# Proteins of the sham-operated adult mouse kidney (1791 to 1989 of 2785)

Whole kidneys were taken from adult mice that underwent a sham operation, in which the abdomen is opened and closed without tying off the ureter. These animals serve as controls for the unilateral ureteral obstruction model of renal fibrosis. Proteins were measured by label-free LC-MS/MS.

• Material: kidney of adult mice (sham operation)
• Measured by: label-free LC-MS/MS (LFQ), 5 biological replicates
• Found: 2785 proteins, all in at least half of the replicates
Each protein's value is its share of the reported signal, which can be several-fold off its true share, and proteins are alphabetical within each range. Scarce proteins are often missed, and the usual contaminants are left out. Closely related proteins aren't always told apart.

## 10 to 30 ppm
• 3110052M02Rik (Zinc finger protein 431) [E9PUT0]
• Acbd5 (Acyl-CoA-binding domain-containing protein 5) [Q5XG73]
• Acnat1 (Acyl-coenzyme A amino acid N-acyltransferase 1) [A2AKK5]
• Adam10 (Disintegrin and metalloproteinase domain-containing protein 10) [O35598]
• Adgrg1 (Adhesion G-protein coupled receptor G1) [Q8K209]
• Afdn (Afadin) [Q9QZQ1]
• Alyref/Alyref2 (THO complex subunit 4) [O08583]
• Anks4b (Ankyrin repeat and SAM domain-containing protein 4B) [Q8K3X6]
• Anp32e (Acidic leucine-rich nuclear phosphoprotein 32 family member E) [P97822]
• Ap1s1 (AP-1 complex subunit sigma-1A) [P61967]
• Ap3d1 (AP-3 complex subunit delta-1) [O54774]
• Apoc3 (Apolipoprotein C-III) [P33622]
• Aprt (Adenine phosphoribosyltransferase) [P08030]
• Aqp3 (Aquaporin-3) [Q8R2N1]
• Arf6 (ADP-ribosylation factor 6) [P62331]
• Arglu1 (Arginine and glutamate-rich protein 1) [Q3UL36]
• Arhgdib (Rho GDP-dissociation inhibitor 2) [Q61599]
• Armc1 (Armadillo repeat-containing protein 1) [Q9D7A8]
• Arpc5l (Actin-related protein 2/3 complex subunit 5-like protein) [Q9D898]
• Atp6v1g3 (V-type proton ATPase subunit G 3) [Q8BMC1]
• Bhmt2 (S-methylmethionine--homocysteine S-methyltransferase BHMT2) [Q91WS4]
• C2cd2l (Phospholipid transfer protein C2CD2L) [Q80X80]
• C8g (Complement component C8 gamma chain) [Q8VCG4]
• Capg (Macrophage-capping protein) [P24452]
• Cavin2 (Caveolae-associated protein 2) [Q63918]
• Ccar1 (Cell division cycle and apoptosis regulator protein 1) [Q8CH18]
• Ccdc22 (Coiled-coil domain-containing protein 22) [Q9JIG7]
• Ccdc90b (Coiled-coil domain-containing protein 90B, mitochondrial) [Q8C3X2]
• Ccny (Cyclin-Y) [Q8BGU5]
• Celf1 (CUGBP Elav-like family member 1) [P28659]
• Ces1e (Carboxylesterase 1E) [Q64176]
• Cgnl1 (Cingulin-like protein 1) [Q6AW69]
• Chchd2 (Coiled-coil-helix-coiled-coil-helix domain-containing protein 2) [Q9D1L0]
• Chchd4 (Mitochondrial intermembrane space import and assembly protein 40) [Q8VEA4]
• Chil3 (Chitinase-like protein 3) [O35744]
• Chmp1b2/Chmp1b1 (Charged multivesicular body protein 1B2) [Q9CQD4]
• Chordc1 (Cysteine and histidine-rich domain-containing protein 1) [Q9D1P4]
• Ciao1 (Probable cytosolic iron-sulfur protein assembly protein CIAO1) [Q99KN2]
• Cnbp (CCHC-type zinc finger nucleic acid binding protein) [P53996]
• Col4a4 (Collagen alpha-4(IV) chain) [Q9QZR9]
• Comtd1 (Catechol O-methyltransferase domain-containing protein 1) [Q8BIG7]
• Cops2 (COP9 signalosome complex subunit 2) [P61202]
• Coq3 (Ubiquinone biosynthesis O-methyltransferase, mitochondrial) [Q8BMS4]
• Cpt1b (Carnitine O-palmitoyltransferase 1, muscle isoform) [Q924X2]
• Ctbp1 (C-terminal-binding protein 1) [O88712]
• Cul4b (Cullin-4B) [A2A432]
• Dctn3 (Dynactin subunit 3) [Q9Z0Y1]
• Ddi2 (Protein DDI1 homolog 2) [A2ADY9]
• Ddo (D-aspartate oxidase) [Q922Z0]
• Ddrgk1 (DDRGK domain-containing protein 1) [Q80WW9]
• Ddx21 (Nucleolar RNA helicase 2) [Q9JIK5]
• Ddx6 (Probable ATP-dependent RNA helicase DDX6) [P54823]
• Dguok (Deoxyguanosine kinase, mitochondrial) [Q9QX60]
• Dnaja4 (DnaJ homolog subfamily A member 4) [Q9JMC3]
• Dnajc10 (DnaJ homolog subfamily C member 10) [Q9DC23]
• Dnajc5 (DnaJ homolog subfamily C member 5) [P60904]
• Ebp (3-beta-hydroxysteroid-Delta(8),Delta(7)-isomerase) [P70245]
• Egfr (Epidermal growth factor receptor) [Q01279]
• Eif1/Eif1b (Eukaryotic translation initiation factor 1) [P48024]
• Emc2 (ER membrane protein complex subunit 2) [Q9CRD2]
• Emilin1 (EMILIN-1) [Q99K41]
• Epb41l1 (Band 4.1-like protein 1) [Q9Z2H5]
• Epb41l5 (Band 4.1-like protein 5) [Q8BGS1]
• Ergic1 (Endoplasmic reticulum-Golgi intermediate compartment protein 1) [Q9DC16]
• Faah (Fatty-acid amide hydrolase 1) [O08914]
• Fabp5 (Fatty acid-binding protein 5) [Q05816]
• Fam136a (Protein FAM136A) [Q9CR98]
• Fbh1 (F-box DNA helicase 1) [Q8K2I9]
• Fhl2 (Four and a half LIM domains protein 2) [O70433]
• Fkbp8 (Peptidyl-prolyl cis-trans isomerase FKBP8) [O35465]
• Fxn (Frataxin, mitochondrial) [O35943]
• Gamt (Guanidinoacetate N-methyltransferase) [O35969]
• Gbe1 (1,4-alpha-glucan-branching enzyme) [Q9D6Y9]
• Gcsh (Glycine cleavage system H protein, mitochondrial) [Q91WK5]
• Gda (Guanine deaminase) [Q9R111]
• Gfm2 (Ribosome-releasing factor 2, mitochondrial) [Q8R2Q4]
• Ggact (Gamma-glutamylaminecyclotransferase) [Q923B0]
• Gldc (Glycine dehydrogenase (decarboxylating), mitochondrial) [Q91W43]
• Glod5 (Glyoxalase domain-containing protein 5) [Q9D8I3]
• Gmppb (Mannose-1-phosphate guanylyltransferase catalytic subunit beta) [Q8BTZ7]
• Gns (N-acetylglucosamine-6-sulfatase) [Q8BFR4]
• Grb2 (Growth factor receptor-bound protein 2) [Q60631]
• Gsta3 (Glutathione S-transferase A3) [P30115]
• Hacl1 (2-hydroxyacyl-CoA lyase 1) [Q9QXE0]
• Hebp1 (Heme-binding protein 1) [Q9R257]
• Hgs (Hepatocyte growth factor-regulated tyrosine kinase substrate) [Q99LI8]
• Hm13 (Signal peptide peptidase) [Q9D8V0]
• Hmgb2 (High mobility group protein B2) [P30681]
• Hpd (4-hydroxyphenylpyruvate dioxygenase) [P49429]
• Icam1 (Intercellular adhesion molecule 1) [P13597]
• Impdh2 (Inosine-5'-monophosphate dehydrogenase 2) [P24547]
• Ints7 (Integrator complex subunit 7) [Q7TQK1]
• Ipo7 (Importin-7) [Q9EPL8]
• Ist1 (IST1 homolog) [Q9CX00]
• Kctd12 (BTB/POZ domain-containing protein KCTD12) [Q6WVG3]
• Klk1 (Kallikrein-1) [P15947]
• Krt19 (Keratin, type I cytoskeletal 19) [P19001]
• Krt8 (Keratin, type II cytoskeletal 8) [P11679]
• Lars2 (Probable leucine--tRNA ligase, mitochondrial) [Q8VDC0]
• Lbr (Delta(14)-sterol reductase LBR) [Q3U9G9]
• Letmd1 (LETM1 domain-containing protein 1) [Q924L1]
• Lpcat3 (Lysophospholipid acyltransferase 5) [Q91V01]
• Lypla2 (Acyl-protein thioesterase 2) [Q9WTL7]
• Mcee (Methylmalonyl-CoA epimerase, mitochondrial) [Q9D1I5]
• Memo1 (Protein MEMO1) [Q91VH6]
• Mesd (LRP chaperone MESD) [Q9ERE7]
• Mfsd4b5 (Major facilitator superfamily domain containing 4B5) [E9PYY6]
• Mrpl21 (Large ribosomal subunit protein bL21m) [Q9D1N9]
• Mrpl48 (Large ribosomal subunit protein mL48) [Q8JZS9]
• Mrpl9 (Large ribosomal subunit protein bL9m) [Q99N94]
• Mtdh (Protein LYRIC) [Q80WJ7]
• Mybbp1a (Myb-binding protein 1A) [Q7TPV4]
• Myg1 (MYG1 exonuclease) [Q9JK81]
• Myo1d (Unconventional myosin-Id) [Q5SYD0]
• Nae1 (NEDD8-activating enzyme E1 regulatory subunit) [Q8VBW6]
• Nat8f5 (Probable N-acetyltransferase family 8 member 5) [Q9QXS8]
• Ndrg2 (Protein NDRG2) [Q9QYG0]
• Nedd4 (E3 ubiquitin-protein ligase NEDD4) [P46935]
• Nfu1 (NFU1 iron-sulfur cluster scaffold homolog, mitochondrial) [Q9QZ23]
• Nipsnap3b (Protein NipSnap homolog 3B) [Q9CQE1]
• Nmnat3 (Nicotinamide/nicotinic acid mononucleotide adenylyltransferase 3) [Q99JR6]
• Nop58 (Nucleolar protein 58) [Q6DFW4]
• Nrdc (Nardilysin) [Q8BHG1]
• Nt5c (5'(3')-deoxyribonucleotidase, cytosolic type) [Q9JM14]
• Nucb2 (Nucleobindin-2) [P81117]
• Nudt8 (Mitochondrial coenzyme A diphosphatase NUDT8) [Q9CR24]
• Osbp (Oxysterol-binding protein 1) [Q3B7Z2]
• Oxnad1 (Oxidoreductase NAD-binding domain-containing protein 1) [Q8VE38]
• Pabpc4 (Polyadenylate-binding protein) [Q91YZ8]
• Pak2 (Serine/threonine-protein kinase PAK 2) [Q8CIN4]
• Pcyt1a (Choline-phosphate cytidylyltransferase A) [P49586]
• Pdcd10 (Programmed cell death protein 10) [Q8VE70]
• Pdxdc1 (Pyridoxal-dependent decarboxylase domain-containing protein 1) [Q99K01]
• Pex11g (Peroxisomal membrane protein 11C) [Q6P6M5]
• Pitrm1 (Presequence protease, mitochondrial) [Q8K411]
• Pklr (Pyruvate kinase PKLR) [P53657]
• Pkp4 (Plakophilin-4) [Q68FH0]
• Ppm1b (Protein phosphatase 1B) [P36993]
• Preb (Guanine nucleotide-exchange factor SEC12) [Q9WUQ2]
• Prkag1 (5'-AMP-activated protein kinase subunit gamma-1) [O54950]
• Prpsap1 (Phosphoribosyl pyrophosphate synthase-associated protein 1) [Q9D0M1]
• Prune1 (Exopolyphosphatase PRUNE1) [Q8BIW1]
• Psmd14 (26S proteasome non-ATPase regulatory subunit 14) [O35593]
• Psme2 (Proteasome activator complex subunit 2) [P97372]
• Pts (6-pyruvoyl tetrahydrobiopterin synthase) [Q9R1Z7]
• Pttg1ip (Pituitary tumor-transforming gene 1 protein-interacting protein) [Q8R143]
• Q8VE95 (UPF0598 protein C8orf82 homolog)
• Rab5a (Ras-related protein Rab-5A) [Q9CQD1]
• Rcc1 (Regulator of chromosome condensation) [Q8VE37]
• Rdh14 (Retinol dehydrogenase 14) [Q9ERI6]
• Rnf114 (E3 ubiquitin-protein ligase RNF114) [Q9ET26]
• Rps21 (Small ribosomal subunit protein eS21) [Q9CQR2]
• Rras2 (Ras-related protein R-Ras2) [P62071]
• Ruvbl2 (RuvB-like 2) [Q9WTM5]
• Sar1a (Small COPII coat GTPase SAR1A) [P36536]
• Serpinf2 (Alpha-2-antiplasmin) [Q61247]
• Sfxn5 (Sideroflexin-5) [Q925N0]
• Sirt2 (NAD-dependent protein deacetylase sirtuin-2) [Q8VDQ8]
• Slc15a2 (Solute carrier family 15 member 2) [Q9ES07]
• Slc22a8 (Organic anion transporter 3) [O88909]
• Slc6a18 (Sodium-dependent neutral amino acid transporter B(0)AT3) [O88576]
• Slc8a1 (Sodium/calcium exchanger 1) [P70414]
• Slco3a1 (Solute carrier organic anion transporter family member 3A1) [Q8R3L5]
• Smarcc2 (SWI/SNF complex subunit SMARCC2) [Q6PDG5]
• Snu13 (NHP2-like protein 1) [Q9D0T1]
• Spcs3 (Signal peptidase complex subunit 3) [Q6ZWQ7]
• Srsf5 (Serine/arginine-rich splicing factor 5) [O35326]
• Stx3 (Syntaxin-3) [Q64704]
• Stxbp3 (Syntaxin-binding protein 3) [Q60770]
• Swap70 (Switch-associated protein 70) [Q6A028]
• Tars1 (Threonine--tRNA ligase 1, cytoplasmic) [Q9D0R2]
• Tfrc (Transferrin receptor protein 1) [Q62351]
• Timm17b (Mitochondrial import inner membrane translocase subunit Tim17-B) [Q9Z0V7]
• Timm8b (Mitochondrial import inner membrane translocase subunit Tim8 B) [P62077]
• Tmem11 (Transmembrane protein 11, mitochondrial) [Q8BK08]
• Tmem126a (Transmembrane protein 126A) [Q9D8Y1]
• Tmem19 (Transmembrane protein 19) [Q91W52]
• Tmem205 (Transmembrane protein 205) [Q91XE8]
• Tmigd1 (Transmembrane and immunoglobulin domain-containing protein 1) [Q9D7L8]
• Tnfaip8 (Tumor necrosis factor alpha-induced protein 8) [Q921Z5]
• Tpd52 (Tumor protein D52) [Q62393]
• Trappc3 (Trafficking protein particle complex subunit 3) [O55013]
• Trim28 (Transcription intermediary factor 1-beta) [Q62318]
• Tspan8 (Tetraspanin-8) [Q8R3G9]
• Ttll12 (Tubulin--tyrosine ligase-like protein 12) [Q3UDE2]
• Tuft1 (Tuftelin) [O08970]
• Txndc12 (Thioredoxin domain-containing protein 12) [Q9CQU0]
• Uba2 (SUMO-activating enzyme subunit 2) [Q9Z1F9]
• Ubqln1 (Ubiquilin-1) [Q8R317]
• Ugt2b37 (UDP-glucuronosyltransferase) [Q8VCN3]
• Uqcc5 (Ubiquinol-cytochrome c reductase complex assembly factor 5) [Q8C1Q6]
• Usp14 (Ubiquitin carboxyl-terminal hydrolase 14) [Q9JMA1]
• Usp7 (Ubiquitin carboxyl-terminal hydrolase 7) [Q6A4J8]
• Vbp1 (Prefoldin subunit 3) [P61759]
• Vtn (Vitronectin) [P29788]
• Wbp2 (WW domain-binding protein 2) [P97765]
• Yars1 (Tyrosine--tRNA ligase, cytoplasmic) [Q91WQ3]
• Ythdf3 (YTH domain-containing family protein 3) [Q8BYK6]
• Zbtb20 (Zinc finger and BTB domain-containing protein 20) [Q8K0L9]